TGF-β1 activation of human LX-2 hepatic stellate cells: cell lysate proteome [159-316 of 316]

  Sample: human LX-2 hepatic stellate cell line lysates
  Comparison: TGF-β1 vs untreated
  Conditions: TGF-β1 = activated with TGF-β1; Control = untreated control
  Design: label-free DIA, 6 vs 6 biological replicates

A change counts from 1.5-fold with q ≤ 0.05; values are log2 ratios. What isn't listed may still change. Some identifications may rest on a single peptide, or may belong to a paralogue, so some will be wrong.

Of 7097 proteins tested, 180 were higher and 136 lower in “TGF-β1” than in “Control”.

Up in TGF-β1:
DCBLD1 (Discoidin, CUB and LCCL domain-containing protein 1): +1.0, 6/6 agree; PODXL (Podocalyxin): +1.0, 6/6 agree; RELL1 (RELT-like protein 1): +1.0, 6/6 agree; HMOX1 (Heme oxygenase 1): +1.0, 6/6 agree; SLC38A2 (Sodium-coupled neutral amino acid symporter 2): +1.0, 6/6 agree; PLOD2 (Procollagen-lysine,2-oxoglutarate 5-dioxygenase 2): +1.0, 6/6 agree; NNMT (Nicotinamide N-methyltransferase): +1.0, 6/6 agree; WNT5A (Protein Wnt-5a): +1.0, 6/6 agree; SYNE1 (Nesprin-1): +1.0, 6/6 agree; PDGFRB (Platelet-derived growth factor receptor beta): +1.0, 6/6 agree; RUNX1 (Runt-related transcription factor 1): +1.0, 6/6 agree; LIMS3/LIMS4 (LIM and senescent cell antigen-like-containing domain protein 3): +1.0, 6/6 agree; DENND2B (DENN domain-containing protein 2B): +1.0, 6/6 agree; SLC2A1 (Solute carrier family 2, facilitated glucose transporter member 1): +1.0, 6/6 agree; WNT5B (Protein Wnt-5b): +1.0, 6/6 agree; IGFBP7 (Insulin-like growth factor-binding protein 7): +1.0, 6/6 agree; P4HA2 (Prolyl 4-hydroxylase subunit alpha-2): +1.0, 6/6 agree; SEC61B (Protein transport protein Sec61 subunit beta): +0.9, 6/6 agree; MRC2 (C-type mannose receptor 2): +0.9, 6/6 agree; LAMC1 (Laminin subunit gamma-1): +0.9, 6/6 agree; ITGAV (Integrin alpha-V): +0.9, 6/6 agree; THBS2 (Thrombospondin-2): +0.9, 6/6 agree; ENG (Endoglin): +0.9, 6/6 agree; COL18A1 (Collagen alpha-1(XVIII) chain): +0.9, 6/6 agree; IFRD1 (Interferon-related developmental regulator 1): +0.9, 5/5 agree; RALA (Ras-related protein Ral-A): +0.9, 6/6 agree.
SPDL1 (Protein Spindly): +0.9, 6/6 agree; TIMP3 (Metalloproteinase inhibitor 3): +0.9, 6/6 agree; ARL4C (ADP-ribosylation factor-like protein 4C): +0.9, 6/6 agree; APBB2 (Amyloid beta precursor protein binding family B member 2): +0.9, 6/6 agree; ASNS (Asparagine synthetase [glutamine-hydrolyzing]): +0.9, 6/6 agree; RHOB (Rho-related GTP-binding protein RhoB): +0.9, 6/6 agree; SELENOK (Selenoprotein K): +0.9, 5/5 agree; MCL1 (Induced myeloid leukemia cell differentiation protein Mcl-1): +0.9, 5/5 agree; SLC1A5 (Neutral amino acid transporter B(0)): +0.9, 6/6 agree; MBOAT2 (Membrane-bound glycerophospholipid O-acyltransferase 2): +0.9, 5/5 agree; SLC4A2 (Anion exchange protein 2): +0.9, 6/6 agree; DSE (Dermatan-sulfate epimerase): +0.9, 5/5 agree; BAK1 (Bcl-2 homologous antagonist/killer): +0.8, 6/6 agree; ALAS1 (5-aminolevulinate synthase, non-specific, mitochondrial): +0.8, 6/6 agree; FKBP11 (Peptidyl-prolyl cis-trans isomerase FKBP11): +0.8, 6/6 agree; ZNF618 (Zinc finger protein 618): +0.8, 5/5 agree; TFPI2 (Tissue factor pathway inhibitor 2): +0.8, 6/6 agree; CALD1 (Caldesmon): +0.8, 6/6 agree; JUNB (Transcription factor JunB): +0.8, 6/6 agree; PSAT1 (Phosphoserine aminotransferase): +0.8, 6/6 agree; SMTN (Smoothelin): +0.8, 6/6 agree; FNDC3B (Fibronectin type III domain-containing protein 3B): +0.8, 5/5 agree; TNFAIP8 (Tumor necrosis factor alpha-induced protein 8): +0.8, 6/6 agree; GEMIN2 (Gem-associated protein 2): +0.8, 5/5 agree; KDM2A (Lysine-specific demethylase 2A): +0.8, 6/6 agree; NUDT12 (NAD-capped RNA hydrolase NUDT12): +0.8, 6/6 agree.
WDR43 (WD repeat-containing protein 43): +0.8, 5/5 agree; FBLN2 (Fibulin-2): +0.8, 6/6 agree; PLAUR (Urokinase plasminogen activator surface receptor): +0.8, 6/6 agree; FERMT2 (Fermitin family homolog 2): +0.7, 6/6 agree; SLC7A5 (Large neutral amino acids transporter small subunit 1): +0.7, 6/6 agree; CDK6 (Cyclin-dependent kinase 6): +0.7, 6/6 agree; SLC38A1 (Sodium-coupled neutral amino acid symporter 1): +0.7, 6/6 agree; ITGA2 (Integrin alpha-2): +0.7, 6/6 agree; EPHB2 (Ephrin type-B receptor 2): +0.7, 6/6 agree; COL4A1 (Collagen alpha-1(IV) chain): +0.7, 5/5 agree; CALHM5 (Calcium homeostasis modulator protein 5): +0.7, 5/5 agree; SYT1 (Synaptotagmin-1): +0.7, 6/6 agree; PFKFB3 (6-phosphofructo-2-kinase/fructose-2,6-bisphosphatase 3): +0.7, 6/6 agree; GAN (Gigaxonin): +0.7, 5/5 agree; MTHFD2 (Bifunctional methylenetetrahydrofolate dehydrogenase/cyclohydrolase, mitochondrial): +0.7, 6/6 agree; SOWAHC (Ankyrin repeat domain-containing protein SOWAHC): +0.7, 6/6 agree; RRP12 (RRP12-like protein): +0.7, 6/6 agree; FOXP1 (Forkhead box protein P1): +0.7, 6/6 agree; ARHGAP31 (Rho GTPase-activating protein 31): +0.7, 5/5 agree; TIMP2 (Metalloproteinase inhibitor 2): +0.7, 6/6 agree; CCNB1 (G2/mitotic-specific cyclin-B1): +0.7, 6/6 agree; NCOR2 (Nuclear receptor corepressor 2): +0.7, 6/6 agree; UTP6 (U3 small nucleolar RNA-associated protein 6 homolog): +0.7, 5/5 agree; GOLT1B (Vesicle transport protein GOT1B): +0.7, 6/6 agree; FMNL3 (Formin-like protein 3): +0.7, 6/6 agree; PLAT (Tissue-type plasminogen activator): +0.7, 6/6 agree.
POMK (Protein O-mannose kinase): +0.7, 5/5 agree; DCUN1D3 (DCN1-like protein 3): +0.7, 5/5 agree; PARVB (Beta-parvin): +0.7, 5/6 agree; ATXN1 (Ataxin-1): +0.7, 5/5 agree; RAP1GAP2 (Rap1 GTPase-activating protein 2): +0.7, 5/5 agree; CBS (Cystathionine beta-synthase): +0.6, 6/6 agree; COL5A2 (Collagen alpha-2(V) chain): +0.6, 5/5 agree; JMJD1C (Probable JmjC domain-containing histone demethylation protein 2C): +0.6, 5/5 agree; MTHFD1L (Monofunctional C1-tetrahydrofolate synthase, mitochondrial): +0.6, 6/6 agree; YRDC (Threonylcarbamoyl-AMP synthase): +0.6, 6/6 agree; ARHGEF40 (Rho guanine nucleotide exchange factor 40): +0.6, 6/6 agree; SRPRA (Signal recognition particle receptor subunit alpha): +0.6, 6/6 agree; FADS3 (Fatty acid desaturase 3): +0.6, 6/6 agree; S1PR3 (Sphingosine 1-phosphate receptor 3): +0.6, 5/5 agree; NCS1 (Neuronal calcium sensor 1): +0.6, 5/5 agree; GPT2 (Alanine aminotransferase 2): +0.6, 5/5 agree; FBRS (Probable fibrosin-1): +0.6, 5/5 agree; YBEY (Endoribonuclease YbeY): +0.6, 4/4 agree; SH3RF3 (E3 ubiquitin-protein ligase SH3RF3): +0.6, 6/6 agree; ITGB1 (Integrin beta-1): +0.6, 6/6 agree; GALNT16 (Polypeptide N-acetylgalactosaminyltransferase 16): +0.6, 6/6 agree; YARS1 (Tyrosine--tRNA ligase, cytoplasmic): +0.6, 6/6 agree; LRRC59 (Leucine-rich repeat-containing protein 59): +0.6, 6/6 agree; FNDC3A (Fibronectin type-III domain-containing protein 3A): +0.6, 6/6 agree; PIK3IP1 (Phosphoinositide-3-kinase-interacting protein 1): +0.6, 6/6 agree; SACS (Sacsin): +0.6, 6/6 agree.
IGF1R (Insulin-like growth factor 1 receptor): +0.6, 6/6 agree; GLS (Glutaminase kidney isoform, mitochondrial): +0.6, 6/6 agree.

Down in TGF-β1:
NEXN (Nexilin): -0.7, 5/5 agree; STXBP6 (Syntaxin-binding protein 6): -0.7, 5/5 agree; AHNAK (Neuroblast differentiation-associated protein AHNAK): -0.7, 6/6 agree; STRIP2 (Striatin-interacting protein 2): -0.7, 4/4 agree; AKR1C3 (Aldo-keto reductase family 1 member C3): -0.7, 6/6 agree; SDK1 (Protein sidekick-1): -0.7, 5/5 agree; TOM1L1 (TOM1-like protein 1): -0.7, 5/5 agree; HPCAL1 (Hippocalcin-like protein 1): -0.7, 6/6 agree; UCK1 (Uridine-cytidine kinase 1): -0.7, 4/4 agree; SAPCD2 (Suppressor APC domain-containing protein 2): -0.7, 5/5 agree; TJP2 (Tight junction protein 2): -0.7, 6/6 agree; CCDC18 (Coiled-coil domain-containing protein 18): -0.7, 6/6 agree; TNFAIP2 (Tumor necrosis factor alpha-induced protein 2): -0.7, 6/6 agree; ARL2BP (ADP-ribosylation factor-like protein 2-binding protein): -0.7, 5/5 agree; CDCP1 (CUB domain-containing protein 1): -0.7, 6/6 agree.
DYNC2I2 (Cytoplasmic dynein 2 intermediate chain 2): -0.7, 5/5 agree; DOCK4 (Dedicator of cytokinesis protein 4): -0.7, 6/6 agree; EXOC6 (Exocyst complex component 6): -0.7, 6/6 agree; EHBP1L1 (EH domain-binding protein 1-like protein 1): -0.7, 6/6 agree; ELOVL2 (Very long chain fatty acid elongase 2): -0.7, 4/4 agree; STRADA (STE20-related kinase adapter protein alpha): -0.7, 5/5 agree; MYLK (Myosin light chain kinase, smooth muscle): -0.7, 6/6 agree; IFIT2 (Interferon-induced protein with tetratricopeptide repeats 2): -0.7, 6/6 agree; ZEB2 (Zinc finger E-box-binding homeobox 2): -0.7, 5/5 agree; MRGPRF (Mas-related G-protein coupled receptor member F): -0.7, 6/6 agree; DHRS13 (Dehydrogenase/reductase SDR family member 13): -0.7, 5/5 agree; COX7C (Cytochrome c oxidase subunit 7C, mitochondrial): -0.7, 5/6 agree; CDH4 (Cadherin-4): -0.6, 6/6 agree; RNF170 (E3 ubiquitin-protein ligase RNF170): -0.6, 4/4 agree; IFIT1 (Antiviral innate immune response effector IFIT1): -0.6, 6/6 agree.
SULT1A1 (Sulfotransferase 1A1): -0.6, 6/6 agree; EPS8 (Epidermal growth factor receptor kinase substrate 8): -0.6, 6/6 agree; CLCN6 (H(+)/Cl(-) exchange transporter 6): -0.6, 4/4 agree; RAC2 (Ras-related C3 botulinum toxin substrate 2): -0.6, 6/6 agree; CTSA (Lysosomal protective protein): -0.6, 6/6 agree; RTL8A (Retrotransposon Gag-like protein 8A): -0.6, 5/5 agree; KIAA1217 (Sickle tail protein homolog): -0.6, 5/5 agree; PKP2 (Plakophilin-2): -0.6, 6/6 agree; ACAD10 (Acyl-CoA dehydrogenase family member 10): -0.6, 5/5 agree; LPIN1 (Phosphatidate phosphatase LPIN1): -0.6, 6/6 agree; UTRN (Utrophin): -0.6, 6/6 agree; RALGPS2 (Ras-specific guanine nucleotide-releasing factor RalGPS2): -0.6, 6/6 agree; TDRKH (Tudor and KH domain-containing protein): -0.6, 5/5 agree; TOM1L2 (TOM1-like protein 2): -0.6, 5/5 agree; SLC67A1 (Solute carrier family 67 member A1): -0.6, 6/6 agree.
TMEM154 (Transmembrane protein 154): -0.6, 5/5 agree; DTX3 (Probable E3 ubiquitin-protein ligase DTX3): -0.6, 5/5 agree; RAB3D (Ras-related protein Rab-3D): -0.6, 6/6 agree; PARD6G/PARD6B/PARD6A (Partitioning defective 6 homolog gamma): -0.6, 4/4 agree; BCAM (Basal cell adhesion molecule): -0.6, 6/6 agree; CXADR (Coxsackievirus and adenovirus receptor): -0.6, 6/6 agree; PCTP (Phosphatidylcholine transfer protein): -0.6, 5/5 agree.